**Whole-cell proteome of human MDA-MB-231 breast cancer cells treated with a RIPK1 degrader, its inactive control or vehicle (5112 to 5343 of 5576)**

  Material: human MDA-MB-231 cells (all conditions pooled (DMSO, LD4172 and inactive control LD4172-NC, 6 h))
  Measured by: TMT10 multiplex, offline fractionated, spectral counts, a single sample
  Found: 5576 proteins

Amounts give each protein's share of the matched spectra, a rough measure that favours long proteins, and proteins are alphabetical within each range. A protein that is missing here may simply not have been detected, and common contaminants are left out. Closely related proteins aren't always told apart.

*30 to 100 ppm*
AAMP (Angio-associated migratory cell protein) [Q13685]; ADAM8 (Disintegrin and metalloproteinase domain-containing protein 8) [P78325]; AGFG1 (Arf-GAP domain and FG repeat-containing protein 1) [P52594]; AGFG2 (Arf-GAP domain and FG repeat-containing protein 2) [O95081]; AKT3 (RAC-gamma serine/threonine-protein kinase) [Q9Y243]; ALDH3A2 (Aldehyde dehydrogenase family 3 member A2) [P51648]; ALKBH1 (Nucleic acid dioxygenase ALKBH1) [Q13686]; ANOS1 (Anosmin-1) [P23352]; AP1S1 (AP-1 complex subunit sigma-1A) [P61966]; AP2S1 (AP-2 complex subunit sigma) [P53680]; ARID4A (AT-rich interactive domain-containing protein 4A) [P29374]; ARL1 (ADP-ribosylation factor-like protein 1) [P40616]; ARL6IP5 (PRA1 family protein 3) [O75915]; ARSB (Arylsulfatase B) [P15848]; ATF2 (Cyclic AMP-dependent transcription factor ATF-2) [P15336]; ATP7A (Copper-transporting ATPase 1) [Q04656].
ATXN7L3 (Ataxin-7-like protein 3) [Q14CW9]; BAK1 (Bcl-2 homologous antagonist/killer) [Q16611]; BCKDK (Branched-chain alpha-ketoacid dehydrogenase kinase) [O14874]; BCL2L1 (Bcl-2-like protein 1) [Q07817]; BCL7A (B-cell CLL/lymphoma 7 protein family member A) [Q4VC05]; BID (BH3-interacting domain death agonist) [P55957]; BLOC1S1 (Biogenesis of lysosome-related organelles complex 1 subunit 1) [P78537]; BNIP1 (Vesicle transport protein SEC20) [Q12981]; BNIP2 (BCL2/adenovirus E1B 19 kDa protein-interacting protein 2) [Q12982]; BRAF (Serine/threonine-protein kinase B-raf) [P15056]; BRWD1 (Bromodomain and WD repeat-containing protein 1) [Q9NSI6]; C1orf198 (Uncharacterized protein C1orf198) [Q9H425]; CAMK2D (Calcium/calmodulin-dependent protein kinase type II subunit delta) [Q13557]; CAPN15 (Calpain-15) [O75808]; CASP2 (Caspase-2) [P42575]; CCNDBP1 (Cyclin-D1-binding protein 1) [O95273].
CCNT1 (Cyclin-T1) [O60563]; CDC25A (M-phase inducer phosphatase 1) [P30304]; CDK13 (Cyclin-dependent kinase 13) [Q14004]; CDK6 (Cyclin-dependent kinase 6) [Q00534]; CEP152 (Centrosomal protein of 152 kDa) [O94986]; CHD7 (Chromodomain-helicase-DNA-binding protein 7) [Q9P2D1]; CHKA (Choline kinase alpha) [P35790]; CHML (Rab proteins geranylgeranyltransferase component A 2) [P26374]; CHUK (Inhibitor of nuclear factor kappa-B kinase subunit alpha) [O15111]; CIBAR1 (CBY1-interacting BAR domain-containing protein 1) [A1XBS5]; COIL (Coilin) [P38432]; COL18A1 (Collagen alpha-1(XVIII) chain) [P39060]; COL1A1 (Collagen alpha-1(I) chain) [P02452]; COX7A2L (Cytochrome c oxidase subunit 7A2-like, mitochondrial) [O14548]; CPEB4 (Cytoplasmic polyadenylation element-binding protein 4) [Q17RY0]; CRIP2 (Cysteine-rich protein 2) [P52943].
CRY1 (Cryptochrome-1) [Q16526]; CTBS (Di-N-acetylchitobiase) [Q01459]; CTSC (Dipeptidyl peptidase 1) [P53634]; CYCS (Cytochrome c) [P99999]; DCTD (Deoxycytidylate deaminase) [P32321]; DDX60 (Probable ATP-dependent RNA helicase DDX60) [Q8IY21]; DGKQ (Diacylglycerol kinase theta) [P52824]; DHPS (Deoxyhypusine synthase) [P49366]; DHX34 (Probable ATP-dependent RNA helicase DHX34) [Q14147]; E2F1 (Transcription factor E2F1) [Q01094]; EAPP (E2F-associated phosphoprotein) [Q56P03]; ECM1 (Extracellular matrix protein 1) [Q16610]; EEF1A2 (Elongation factor 1-alpha 2) [Q05639]; ELF1 (ETS-related transcription factor Elf-1) [P32519]; ENC1 (Ectoderm-neural cortex protein 1) [O14682]; EPPK1 (Epiplakin) [P58107].
ETS1 (Protein C-ets-1) [P14921]; ETV3 (ETS translocation variant 3) [P41162]; ETV6 (Transcription factor ETV6) [P41212]; EXOSC9 (Exosome complex component RRP45) [Q06265]; EXT1 (Exostosin-1) [Q16394]; FAAP100 (Fanconi anemia core complex-associated protein 100) [Q0VG06]; FAM193A (Protein FAM193A) [P78312]; FARP2 (FERM, ARHGEF and pleckstrin domain-containing protein 2) [O94887]; FAS (Tumor necrosis factor receptor superfamily member 6) [P25445]; FHIT (Bis(5'-adenosyl)-triphosphatase) [P49789]; FNTA (Protein farnesyltransferase/geranylgeranyltransferase type-1 subunit alpha) [P49354]; FNTB (Protein farnesyltransferase subunit beta) [P49356]; FOSB (Protein FosB) [P53539]; FPGS (Folylpolyglutamate synthase, mitochondrial) [Q05932]; FTL (Ferritin light chain) [P02792]; FZD2 (Frizzled-2) [Q14332].
GALK2 (N-acetylgalactosamine kinase) [Q01415]; GALNT4 (Polypeptide N-acetylgalactosaminyltransferase 4) [Q8N4A0]; GALNT6 (Polypeptide N-acetylgalactosaminyltransferase 6) [Q8NCL4]; GATD3 (Glutamine amidotransferase-like class 1 domain-containing protein 3, mitochondrial) [P0DPI2]; GCA (Grancalcin) [P28676]; GCLC (Glutamate--cysteine ligase catalytic subunit) [P48506]; GGT5 (Glutathione hydrolase 5 proenzyme) [P36269]; GLIPR1 (Glioma pathogenesis-related protein 1) [P48060]; GPS2 (G protein pathway suppressor 2) [Q13227]; GRK6 (G protein-coupled receptor kinase 6) [P43250]; GSK3A (Glycogen synthase kinase-3 alpha) [P49840]; GTF2E2 (Transcription initiation factor IIE subunit beta) [P29084]; HAUS4 (HAUS augmin-like complex subunit 4) [Q9H6D7]; HAX1 (HCLS1-associated protein X-1) [O00165]; HERPUD1 (Homocysteine-responsive endoplasmic reticulum-resident ubiquitin-like domain member 1 protein) [Q15011]; HLCS (Biotin--protein ligase) [P50747].
IFRD1 (Interferon-related developmental regulator 1) [O00458]; IFT88 (Intraflagellar transport protein 88 homolog) [Q13099]; INPP5A (Inositol polyphosphate-5-phosphatase A) [Q14642]; IQCB1 (IQ calmodulin-binding motif-containing protein 1) [Q15051]; IRF2BPL (Probable E3 ubiquitin-protein ligase IRF2BPL) [Q9H1B7]; KAT7 (Histone acetyltransferase KAT7) [O95251]; KDM6A (Lysine-specific demethylase 6A) [O15550]; KRIT1 (Krev interaction trapped protein 1) [O00522]; LARP1B (La-related protein 1B) [Q659C4]; LIFR (Leukemia inhibitory factor receptor) [P42702]; LOX (Protein-lysine 6-oxidase) [P28300]; LYRM1 (LYR motif-containing protein 1) [O43325]; MAGED1 (Melanoma-associated antigen D1) [Q9Y5V3]; MAN2A2 (Alpha-mannosidase 2x) [P49641]; MANF (Mesencephalic astrocyte-derived neurotrophic factor) [P55145]; MAP3K3 (Mitogen-activated protein kinase kinase kinase 3) [Q99759].
MAPK12 (Mitogen-activated protein kinase 12) [P53778]; MAPK7 (Mitogen-activated protein kinase 7) [Q13164]; MICA (MHC class I polypeptide-related sequence A) [Q29983]; MIEF1 (Mitochondrial ribosome and complex I assembly factor AltMIEF1) [L0R8F8]; MKRN1 (E3 ubiquitin-protein ligase makorin-1) [Q9UHC7]; MLYCD (Malonyl-CoA decarboxylase, mitochondrial) [O95822]; MOCS2 (Molybdopterin synthase catalytic subunit) [O96007]; MRPL58 (Large ribosomal subunit protein mL62) [Q14197]; MTAP (S-methyl-5'-thioadenosine phosphorylase) [Q13126]; MYO5C (Unconventional myosin-Vc) [Q9NQX4]; NAB1 (NGFI-A-binding protein 1) [Q13506]; NAT1 (Arylamine N-acetyltransferase 1) [P18440]; NDUFS6 (NADH dehydrogenase [ubiquinone] iron-sulfur protein 6, mitochondrial) [O75380]; NEMP1 (Nuclear envelope integral membrane protein 1) [O14524]; NFAT5 (Nuclear factor of activated T-cells 5) [O94916]; NFKBIE (NF-kappa-B inhibitor epsilon) [O00221].
NKAP (NF-kappa-B-activating protein) [Q8N5F7]; NR2C2 (Nuclear receptor subfamily 2 group C member 2) [P49116]; NRF1 (Nuclear respiratory factor 1) [Q16656]; NUMBL (Numb-like protein) [Q9Y6R0]; OXA1L (Mitochondrial inner membrane protein OXA1L) [Q15070]; PARD3B (Partitioning defective 3 homolog B) [Q8TEW8]; PDE1C (Dual specificity calcium/calmodulin-dependent 3',5'-cyclic nucleotide phosphodiesterase 1C) [Q14123]; PDE8A (High affinity cAMP-specific and IBMX-insensitive 3',5'-cyclic phosphodiesterase 8A) [O60658]; PDK1 ([Pyruvate dehydrogenase (acetyl-transferring)] kinase isozyme 1, mitochondrial) [Q15118]; PDXK (Pyridoxal kinase) [O00764]; PHGDH (D-3-phosphoglycerate dehydrogenase) [O43175]; PIAS1 (E3 SUMO-protein ligase PIAS1) [O75925]; PLCD1 (1-phosphatidylinositol 4,5-bisphosphate phosphodiesterase delta-1) [P51178]; PMS2 (Mismatch repair endonuclease PMS2) [P54278]; POLA2 (DNA polymerase alpha subunit B) [Q14181]; POLR3D (DNA-directed RNA polymerase III subunit RPC4) [P05423].
POSTN (Periostin) [Q15063]; PPIL2 (RING-type E3 ubiquitin-protein ligase PPIL2) [Q13356]; PPP2R2D (Serine/threonine-protein phosphatase 2A 55 kDa regulatory subunit B delta isoform) [Q66LE6]; PPP2R5A (Serine/threonine-protein phosphatase 2A 56 kDa regulatory subunit alpha isoform) [Q15172]; PPP2R5C (Serine/threonine-protein phosphatase 2A 56 kDa regulatory subunit gamma isoform) [Q13362]; PRKAR1B (cAMP-dependent protein kinase type I-beta regulatory subunit) [P31321]; PRKCE (Protein kinase C epsilon type) [Q02156]; PRSS23 (Serine protease 23) [O95084]; PSMD7 (26S proteasome non-ATPase regulatory subunit 7) [P51665]; PTGR1 (Prostaglandin reductase 1) [Q14914]; PTPN21 (Tyrosine-protein phosphatase non-receptor type 21) [Q16825]; PUDP (Pseudouridine-5'-phosphatase) [Q08623]; R3HDM1 (R3H domain-containing protein 1) [Q15032]; RAB8B (Ras-related protein Rab-8B) [Q92930]; RABIF (Guanine nucleotide exchange factor MSS4) [P47224]; RAD17 (Cell cycle checkpoint protein RAD17) [O75943].
RAI1 (Retinoic acid-induced protein 1) [Q7Z5J4]; RBMS1 (RNA-binding motif, single-stranded-interacting protein 1) [P29558]; RBMS2 (RNA-binding motif, single-stranded-interacting protein 2) [Q15434]; RLF (Zinc finger protein Rlf) [Q13129]; RPS6KA1 (Ribosomal protein S6 kinase alpha-1) [Q15418]; RTL8C/RTL8A (Retrotransposon Gag-like protein 8C) [A6ZKI3]; RWDD2B (RWD domain-containing protein 2B) [P57060]; RXRB (Retinoic acid receptor RXR-beta) [P28702]; SASH1 (SAM and SH3 domain-containing protein 1) [O94885]; SDC2 (Syndecan-2) [P34741]; SDC4 (Syndecan-4) [P31431]; SERINC3 (Serine incorporator 3) [Q13530]; SIK2 (Serine/threonine-protein kinase SIK2) [Q9H0K1]; SLC20A2 (Sodium-dependent phosphate transporter 2) [Q08357]; SLC25A1 (Tricarboxylate transport protein, mitochondrial) [P53007]; SLC39A6 (Zinc transporter ZIP6) [Q13433].
SLC7A2 (Cationic amino acid transporter 2) [P52569]; SMAD1/SMAD5 (Mothers against decapentaplegic homolog 1) [Q15797]; SNTA1 (Alpha-1-syntrophin) [Q13424]; SOCS2 (Suppressor of cytokine signaling 2) [O14508]; SSBP2 (Single-stranded DNA-binding protein 2) [P81877]; SSR1 (Translocon-associated protein subunit alpha) [P43307]; STAM2 (Signal transducing adapter molecule 2) [O75886]; STARD3NL (STARD3 N-terminal-like protein) [O95772]; STC1 (Stanniocalcin-1) [P52823]; STRBP (Spermatid perinuclear RNA-binding protein) [Q96SI9]; STX2 (Syntaxin-2) [P32856]; SUCLG1 (Succinate--CoA ligase [ADP/GDP-forming] subunit alpha, mitochondrial) [P53597]; SUOX (Sulfite oxidase, mitochondrial) [P51687]; SYF2 (Pre-mRNA-splicing factor SYF2) [O95926]; TAB1 (TGF-beta-activated kinase 1 and MAP3K7-binding protein 1) [Q15750]; TADA3 (Transcriptional adapter 3) [O75528].
TAF1 (Transcription initiation factor TFIID subunit 1) [P21675]; TAF9 (Transcription initiation factor TFIID subunit 9) [Q16594]; TARBP1 (tRNA (guanosine(18)-2'-O)-methyltransferase TARBP1) [Q13395]; TBC1D10B (TBC1 domain family member 10B) [Q4KMP7]; TBP/TBPL2 (TATA-box-binding protein) [P20226]; TEAD1 (Transcriptional enhancer factor TEF-1) [P28347]; TFPI2 (Tissue factor pathway inhibitor 2) [P48307]; TIMM10 (Mitochondrial import inner membrane translocase subunit Tim10) [P62072]; TIMP2 (Metalloproteinase inhibitor 2) [P16035]; TMEM131L (Transmembrane protein 131-like) [A2VDJ0]; TNIK (TRAF2 and NCK-interacting protein kinase) [Q9UKE5]; TNK1 (Non-receptor tyrosine-protein kinase TNK1) [Q13470]; TOR1A (Torsin-1A) [O14656]; TOR1B (Torsin-1B) [O14657]; TPBG (Trophoblast glycoprotein) [Q13641]; TPMT (Thiopurine S-methyltransferase) [P51580].
TRAPPC13 (Trafficking protein particle complex subunit 13) [A5PLN9]; TRIM37 (E3 ubiquitin-protein ligase TRIM37) [O94972]; UBXN8 (UBX domain-containing protein 8) [O00124]; UCK1 (Uridine-cytidine kinase 1) [Q9HA47]; UGT8 (2-hydroxyacylsphingosine 1-beta-galactosyltransferase) [Q16880]; UQCRB (Cytochrome b-c1 complex subunit 7) [P14927]; USP12 (Ubiquitin carboxyl-terminal hydrolase 12) [O75317]; UVSSA (UV-stimulated scaffold protein A) [Q2YD98]; VAPB (Vesicle-associated membrane protein-associated protein B/C) [O95292]; VDAC3 (Non-selective voltage-gated ion channel VDAC3) [Q9Y277]; VEZF1 (Vascular endothelial zinc finger 1) [Q14119]; VLDLR (Very low-density lipoprotein receptor) [P98155]; VPS26B (Vacuolar protein sorting-associated protein 26B) [Q4G0F5]; WBP4 (WW domain-binding protein 4) [O75554]; WDR5 (WD repeat-containing protein 5) [P61964]; WEE1 (Wee1-like protein kinase) [P30291].
WWC2 (Protein WWC2) [Q6AWC2]; YEATS4 (YEATS domain-containing protein 4) [O95619]; YPEL5 (Protein yippee-like 5) [P62699]; ZFAND5 (AN1-type zinc finger protein 5) [O76080]; ZNF143 (Zinc finger protein 143) [P52747]; ZNF24 (Zinc finger protein 24) [P17028]; ZNF609 (Zinc finger protein 609) [O15014]; ZWINT (Outer kinetochore KNL1 complex subunit ZWINT) [O95229].